CAR 12:1;O

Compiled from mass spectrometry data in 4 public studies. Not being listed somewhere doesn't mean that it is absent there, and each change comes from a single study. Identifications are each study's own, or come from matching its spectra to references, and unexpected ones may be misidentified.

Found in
* embryo (Caenorhabditis elegans)	1 study
* blood plasma (Homo sapiens)	1 study
* epididymal adipose tissue (Mus musculus)	1 study
* cerebral cortex (Mus musculus)	1 study
* liver (Mus musculus)	1 study
* skeletal muscle (Mus musculus)	1 study